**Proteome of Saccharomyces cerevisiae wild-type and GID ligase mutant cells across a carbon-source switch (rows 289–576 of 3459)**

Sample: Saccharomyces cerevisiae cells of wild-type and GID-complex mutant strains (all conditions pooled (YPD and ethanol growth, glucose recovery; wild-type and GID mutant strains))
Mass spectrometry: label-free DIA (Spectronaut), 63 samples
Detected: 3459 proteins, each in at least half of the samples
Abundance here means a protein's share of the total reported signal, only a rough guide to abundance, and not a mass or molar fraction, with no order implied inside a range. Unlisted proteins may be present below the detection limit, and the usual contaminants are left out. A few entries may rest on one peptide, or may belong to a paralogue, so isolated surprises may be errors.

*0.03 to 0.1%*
Symbol,Accession,Name
AAT2,P23542,"Aspartate aminotransferase, cytoplasmic"
ABF2,Q02486,"ARS-binding factor 2, mitochondrial"
ABP1,P15891,Actin-binding protein
ACB1,P31787,Acyl-CoA-binding protein
ACC1,Q00955,Acetyl-CoA carboxylase
ADE1,P27616,Phosphoribosylaminoimidazole-succinocarboxamide synthase
ADE12,P80210,Adenylosuccinate synthetase
ADE13,Q05911,Adenylosuccinate lyase
ADE16,P54113,Bifunctional purine biosynthesis protein ADE16
ADE17,P38009,Bifunctional purine biosynthesis protein ADE17
ADE3,P07245,"C-1-tetrahydrofolate synthase, cytoplasmic"
ADE57,P07244,"Bifunctional purine biosynthetic protein ADE5,7"
ALA1,P40825,"Alanine--tRNA ligase, mitochondrial"
APE1,P14904,Vacuolar aminopeptidase 1
APE2,P32454,"Aminopeptidase 2, mitochondrial"
APT1,P49435,Adenine phosphoribosyltransferase 1
ARA1,P38115,D-arabinose dehydrogenase [NAD(P)+] heavy chain
ARG1,P22768,Argininosuccinate synthase
ARG4,P04076,Argininosuccinate lyase
ARO2,P28777,Chorismate synthase ARO2
ARO4,P32449,"Phospho-2-dehydro-3-deoxyheptonate aldolase, tyrosine-inhibited"
ARO8,P53090,Aromatic/aminoadipate aminotransferase 1
ASN1,P49089,Asparagine synthetase [glutamine-hydrolyzing] 1
ASN2,P49090,Asparagine synthetase [glutamine-hydrolyzing] 2
ATP14,Q12349,"ATP synthase subunit H, mitochondrial"
ATP15,P21306,"ATP synthase subunit epsilon, mitochondrial"
ATP18,P81450,"ATP synthase subunit J, mitochondrial"
BAT1,P38891,"Branched-chain-amino-acid aminotransferase, mitochondrial"
BAT2,P47176,"Branched-chain-amino-acid aminotransferase, cytosolic"
BFR1,P38934,Nuclear segregation protein BFR1
BMH2,P34730,Protein BMH2
CAM1,P29547,Elongation factor 1-gamma 1
CAR1,P00812,Arginase
CAT2,P32796,"Carnitine O-acetyltransferase, mitochondrial"
CCT2,P39076,T-complex protein 1 subunit beta
CDC60,P26637,"Leucine--tRNA ligase, cytoplasmic"
CDS1,P38221,Phosphatidate cytidylyltransferase
CHC1,P22137,Clathrin heavy chain
CIS3,P47001,Cell wall mannoprotein CIS3
CMD1,P06787,Calmodulin
COX2,P00410,Cytochrome c oxidase subunit 2
COX4,P04037,"Cytochrome c oxidase subunit 4, mitochondrial"
COX9,P07255,"Cytochrome c oxidase subunit 9, mitochondrial"
CPA2,P03965,Carbamoyl phosphate synthase arginine-specific large chain
CPS1,P27614,Carboxypeptidase S
CUP1-1/CUP1-2,P0CX80,Copper metallothionein 1-1
CWP1,P28319,Cell wall protein CWP1
CYC1,P00044,Cytochrome c isoform 1
CYT1,P07143,"Cytochrome c1, heme protein, mitochondrial"
DED1,P06634,ATP-dependent RNA helicase DED1
DED81,P38707,"Asparagine--tRNA ligase, cytoplasmic"
DPH1,P40487,2-(3-amino-3-carboxypropyl)histidine synthase subunit 1
DUG1,P43616,Cys-Gly metallodipeptidase DUG1
DYS1,P38791,Deoxyhypusine synthase
EGD1,Q02642,Nascent polypeptide-associated complex subunit beta-1
ERG10,P41338,Acetyl-CoA acetyltransferase
ERG13,P54839,Hydroxymethylglutaryl-CoA synthase
ESC8,Q08119,Protein ESC8
FBP1,P09201,"Fructose-1,6-bisphosphatase"
FPR3,P38911,Peptidyl-prolyl cis-trans isomerase
FRD1,P32614,Fumarate reductase 1
FRS1,P15624,Phenylalanine--tRNA ligase beta subunit
FUN12,P39730,Eukaryotic translation initiation factor 5B
FUR1,P18562,Uracil phosphoribosyltransferase
GCD11,P32481,Eukaryotic translation initiation factor 2 subunit gamma
GCV1,P48015,"Aminomethyltransferase, mitochondrial"
GCV3,P39726,"Glycine cleavage system H protein, mitochondrial"
GDH2,P33327,NAD-specific glutamate dehydrogenase
GET3,Q12154,ATPase GET3
GLN1,P32288,Glutamine synthetase
GRE3,P38715,NADPH-dependent aldose reductase GRE3
GRR1,P24814,SCF E3 ubiquitin ligase complex F-box protein GRR1
GRX1,P25373,Glutaredoxin-1
GUK1,P15454,Guanylate kinase
GUT2,P32191,"Glycerol-3-phosphate dehydrogenase, mitochondrial"
GVP36,P40531,Protein GVP36
HIR3,P47171,Histone transcription regulator 3
HIS4,P00815,Histidine biosynthesis trifunctional protein
HMF1,P40037,Protein HMF1
HSP78,P33416,"Heat shock protein 78, mitochondrial"
HXT7,P39004,High-affinity hexose transporter HXT7
HYR1,P40581,Glutathione peroxidase-like peroxiredoxin HYR1
IBA57,P47158,"Iron-sulfur cluster assembly factor IBA57, mitochondrial"
IDP2,P41939,Isocitrate dehydrogenase [NADP] cytoplasmic
IGO2,Q9P305,mRNA stability protein IGO2
ILS1,P09436,"Isoleucine--tRNA ligase, cytoplasmic"
ILV2,P07342,"Acetolactate synthase catalytic subunit, mitochondrial"
ILV3,P39522,"Dihydroxy-acid dehydratase, mitochondrial"
IMD3,P50095,Inosine-5'-monophosphate dehydrogenase 3
ISU1,Q03020,"Iron sulfur cluster assembly protein 1, mitochondrial"
KAP123,P40069,Importin subunit beta-4
KGD2,P19262,"Dihydrolipoyllysine-residue succinyltransferase component of 2-oxoglutarate dehydrogenase complex, mitochondrial"
KIN2,P13186,Serine/threonine-protein kinase KIN2
KKQ8,P36004,Probable serine/threonine-protein kinase KKQ8
KRS1,P15180,"Lysine--tRNA ligase, cytoplasmic"
LAP3,Q01532,"Cysteine proteinase 1, mitochondrial"
LEU1,P07264,3-isopropylmalate dehydratase
LSC1,P53598,"Succinate--CoA ligase [ADP-forming] subunit alpha, mitochondrial"
LSC2,P53312,"Succinate--CoA ligase [ADP-forming] subunit beta, mitochondrial"
LYS12,P40495,"Homoisocitrate dehydrogenase, mitochondrial"
LYS20,P48570,"Homocitrate synthase, cytosolic isozyme"
MDH2,P22133,"Malate dehydrogenase, cytoplasmic"
MGE1,P38523,"GrpE protein homolog, mitochondrial"
MLC1,P53141,Myosin light chain 1
MRP8,P35719,Uncharacterized protein MRP8
MYO2,P19524,Myosin-2
NDE1,P40215,"External NADH-ubiquinone oxidoreductase 1, mitochondrial"
NIP1,P32497,Eukaryotic translation initiation factor 3 subunit C
NOP1,P15646,rRNA 2'-O-methyltransferase fibrillarin
NOP58,Q12499,Nucleolar protein 58
NPL3,Q01560,Serine/arginine (SR)-type shuttling mRNA binding protein NPL3
NQM1,P53228,Transaldolase NQM1
NRD1,P53617,Protein NRD1
NSP1,P14907,Nucleoporin NSP1
NSR1,P27476,Nuclear localization sequence-binding protein
OM14,P38325,Mitochondrial outer membrane protein OM14
PDB1,P32473,"Pyruvate dehydrogenase E1 component subunit beta, mitochondrial"
PDH1,Q12428,Probable 2-methylcitrate dehydratase
PDR5,P33302,Pleiotropic ABC efflux transporter of multiple drugs
PFK2,P16862,ATP-dependent 6-phosphofructokinase subunit beta
PGM1,P33401,Phosphoglucomutase 1
PHO88,P38264,SRP-independent targeting protein 3
PMI40,P29952,Mannose-6-phosphate isomerase
PRC1,P00729,Carboxypeptidase Y
PRE8,P23639,Proteasome subunit alpha type-2
PRO3,P32263,Pyrroline-5-carboxylate reductase
PST2,Q12335,Protoplast secreted protein 2
PYP1,P53981,Polyol phosphate phosphatase PYP1
RDL1,Q12305,Thiosulfate:glutathione sulfurtransferase
RGI1,P40043,Respiratory growth induced protein 1
RHO1,P06780,GTP-binding protein RHO1
RKI1,Q12189,Ribose-5-phosphate isomerase
RPH1,P39956,DNA damage-responsive transcriptional repressor RPH1
RPL16A,P26784,Large ribosomal subunit protein uL13A
RPL22A,P05749,Large ribosomal subunit protein eL22A
RPL8A,P17076,Large ribosomal subunit protein eL8A
RPS26B,P39939,Small ribosomal subunit protein eS26B
RPS29B,P41058,Small ribosomal subunit protein uS14B
RPS9B,P05755,Small ribosomal subunit protein uS4B
RTC3,P38804,Restriction of telomere capping protein 3
SAC6,P32599,Fimbrin
SBA1,P28707,Co-chaperone protein SBA1
SCP160,P06105,Protein SCP160
SCS2,P40075,Vesicle-associated membrane protein-associated protein SCS2
SEC11,P15367,Signal peptidase complex catalytic subunit SEC11
SEC14,P24280,SEC14 cytosolic factor
SEC31,P38968,Protein transport protein SEC31
SEC4,P07560,Ras-related protein SEC4
SGT2,Q12118,Small glutamine-rich tetratricopeptide repeat-containing protein 2
SHM1,P37292,"Serine hydroxymethyltransferase, mitochondrial"
SIS1,P25294,Protein SIS1
SMT3,Q12306,Ubiquitin-like protein SMT3
SNU13,P39990,13 kDa ribonucleoprotein-associated protein
SOD2,P00447,"Superoxide dismutase [Mn], mitochondrial"
SPE3,Q12074,Spermidine synthase SPE3
SSA4,P22202,Heat shock protein SSA4
SSS1,P35179,Protein transport protein SSS1
STI1,P15705,Heat shock protein STI1
SUB2,Q07478,ATP-dependent RNA helicase SUB2
SUI3,P09064,Eukaryotic translation initiation factor 2 subunit beta
TAT1,P38085,Valine/tyrosine/tryptophan amino-acid permease 1
THR4,P16120,Threonine synthase
THS1,P04801,"Threonine--tRNA ligase, cytoplasmic"
TIF11,P38912,Eukaryotic translation initiation factor 1A
TIF3,P34167,Eukaryotic translation initiation factor 4B
TIF35,Q04067,Eukaryotic translation initiation factor 3 subunit G
TIF5,P38431,Eukaryotic translation initiation factor 5
TIF6,Q12522,Eukaryotic translation initiation factor 6
TIM11,P81449,"ATP synthase subunit e, mitochondrial"
TRP5,P00931,Tryptophan synthase
TRX1,P22217,Thioredoxin-1
TUB1,P09733,Tubulin alpha-1 chain
TUB2,P02557,Tubulin beta chain
TUF1,P02992,"Elongation factor Tu, mitochondrial"
TYS1,P36421,"Tyrosine--tRNA ligase, cytoplasmic"
URA5,P13298,Orotate phosphoribosyltransferase 1
VAS1,P07806,"Valine--tRNA ligase, mitochondrial"
VMA10,P48836,V-type proton ATPase subunit G
VPS1,P21576,Vacuolar protein sorting-associated protein 1
VPS30,Q02948,Vacuolar protein sorting-associated protein 30
WTM1,Q12363,Transcriptional modulator WTM1
WWM1,P43582,WW domain-containing protein WWM1
YAT1,P80235,Putative mitochondrial carnitine O-acetyltransferase
YAT2,P40017,Carnitine O-acetyltransferase YAT2
YBP1,P38315,YAP1-binding protein 1
YDJ1,P25491,Mitochondrial protein import protein MAS5
YHM2,Q04013,Citrate/oxoglutarate carrier protein
YJL045W,P47052,"Succinate dehydrogenase [ubiquinone] flavoprotein subunit 2, mitochondrial"
YKT6,P36015,Synaptobrevin homolog YKT6
YML096W,Q04489,Asparagine synthetase domain-containing protein YML096W
YMR226C,Q05016,NADP-dependent 3-hydroxy acid dehydrogenase
YMR315W,Q04869,Uncharacterized protein YMR315W
YNL134C,P53912,Uncharacterized protein YNL134C
YPL225W,Q08971,Protein PBDC1 homolog
YPR127W,Q06494,Putative pyridoxal reductase
YPT1,P01123,GTP-binding protein YPT1
YRA1,Q12159,RNA annealing protein YRA1
ZUO1,P32527,Zuotin

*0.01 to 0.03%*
Symbol,Accession,Description
ACO2,P39533,"Homocitrate dehydratase, mitochondrial"
ACP1,P32463,"Acyl carrier protein, mitochondrial"
ARB1,P40024,ABC transporter ATP-binding protein ARB1
ARO1,P08566,Pentafunctional AROM polypeptide
ARO9,P38840,Aromatic amino acid aminotransferase 2
ATP19,P81451,"ATP synthase subunit K, mitochondrial"
CBF5,P33322,H/ACA ribonucleoprotein complex subunit CBF5
CCT3,P39077,T-complex protein 1 subunit gamma
CLC1,P17891,Clathrin light chain
COP1,P53622,Coatomer subunit alpha
COX12,Q01519,"Cytochrome c oxidase subunit 12, mitochondrial"
COX13,P32799,"Cytochrome c oxidase subunit 13, mitochondrial"
COX7,P10174,"Cytochrome c oxidase subunit 7, mitochondrial"
CPR6,P53691,Peptidyl-prolyl cis-trans isomerase CPR6
CRC1,Q12289,Mitochondrial carnitine carrier
DEF1,P35732,RNA polymerase II degradation factor 1
DUT1,P33317,Deoxyuridine 5'-triphosphate nucleotidohydrolase
FAA1,P30624,Long-chain-fatty-acid--CoA ligase 1
FMP16,Q12497,"Protein FMP16, mitochondrial"
FRS2,P15625,Phenylalanine--tRNA ligase alpha subunit
GAS5,Q08193,"1,3-beta-glucanosyltransferase GAS5"
GDH1,P07262,NADP-specific glutamate dehydrogenase 1
GLC7,P32598,Serine/threonine-protein phosphatase PP1-2
GLN4,P13188,Glutamine--tRNA ligase
GLY1,P37303,Low specificity L-threonine aldolase
GPH1,P06738,Glycogen phosphorylase
GPP2,P40106,Glycerol-1-phosphate phosphohydrolase 2
GRX3,Q03835,Monothiol glutaredoxin-3
GSY2,P27472,Glycogen [starch] synthase isoform 2
HRI1,Q05905,Protein HRI1
HXT5,P38695,Probable glucose transporter HXT5
IES6,P32617,Chromatin-remodeling complex subunit IES6
IRC21,Q04772,Increased recombination centers protein 21
LCD1,Q04377,DNA damage checkpoint protein LCD1
LUC7,Q07508,Protein LUC7
LYS9,P38999,"Saccharopine dehydrogenase [NADP(+), L-glutamate-forming]"
MDM38,Q08179,Mitochondrial distribution and morphology protein 38
MSC1,Q03104,Meiotic sister chromatid recombination protein 1
NDE2,Q07500,"External NADH-ubiquinone oxidoreductase 2, mitochondrial"
NOP56,Q12460,Nucleolar protein 56
ORC4,P54791,Origin recognition complex subunit 4
PAA1,Q12447,Polyamine N-acetyltransferase 1
PCS60,P38137,Oxalate--CoA ligase
PHB1,P40961,Prohibitin-1
PRB1,P09232,Cerevisin
PRE10,P21242,Probable proteasome subunit alpha type-7
PRO2,P54885,Gamma-glutamyl phosphate reductase
PUB1,P32588,Nuclear and cytoplasmic polyadenylated RNA-binding protein PUB1
PUP2,P32379,Proteasome subunit alpha type-5
RAS2,P01120,Ras-like protein 2
RIB3,Q99258,"3,4-dihydroxy-2-butanone 4-phosphate synthase"
RIP1,P08067,"Cytochrome b-c1 complex subunit Rieske, mitochondrial"
RPG1,P38249,Eukaryotic translation initiation factor 3 subunit A
RPN2,P32565,26S proteasome regulatory subunit RPN2
RPN8,Q08723,26S proteasome regulatory subunit RPN8
RPT1,P33299,26S proteasome regulatory subunit 7 homolog
RPT3,P33298,26S proteasome regulatory subunit 6B homolog
SCW4,P53334,Probable family 17 glucosidase SCW4
SDH2,P21801,"Succinate dehydrogenase [ubiquinone] iron-sulfur subunit, mitochondrial"
SEC21,P32074,Coatomer subunit gamma
SEC23,P15303,Protein transport protein SEC23
SER1,P33330,Phosphoserine aminotransferase
SFC1,P33303,Succinate/fumarate mitochondrial transporter
SIC1,P38634,Protein SIC1
SNZ3/SNZ2,P43545,Probable pyridoxal 5'-phosphate synthase subunit SNZ3
SSB2,P40150,Ribosome-associated molecular chaperone SSB2
STF1,P01098,"F(1)-ATPase inhibitor STF1, mitochondrial"
SUI2,P20459,Eukaryotic translation initiation factor 2 subunit alpha
SUP45,P12385,Eukaryotic peptide chain release factor subunit 1
TAF6,P53040,SAGA complex/transcription factor TFIID complex subunit TAF6
THR1,P17423,Homoserine kinase
TIF4631,P39935,Eukaryotic initiation factor 4F subunit p150
TOM40,P23644,Mitochondrial import receptor subunit TOM40
TOM70,P07213,Mitochondrial import receptor subunit TOM70
TRP3,P00937,Multifunctional tryptophan biosynthesis protein
TRR1,P29509,Thioredoxin reductase 1
UGA1,P17649,4-aminobutyrate aminotransferase
URA10,P30402,Orotate phosphoribosyltransferase 2
VMA5,P31412,V-type proton ATPase subunit C
VMA6,P32366,V-type proton ATPase subunit d
VPH1,P32563,"V-type proton ATPase subunit a, vacuolar isoform"
VTC1,P40046,Vacuolar transporter chaperone complex subunit 1
YCP4,P25349,Flavoprotein-like protein YCP4
YDL124W,Q07551,NADPH-dependent alpha-keto amide reductase
YHR020W,P38708,Putative proline--tRNA ligase YHR020W
YLR460C,P54007,Uncharacterized protein YLR460C
YNL247W,P53852,Cysteine--tRNA ligase
YOP1,Q12402,Protein YOP1
YPT31,P38555,GTP-binding protein YPT31/YPT8
ZPS1,Q12512,Protein ZPS1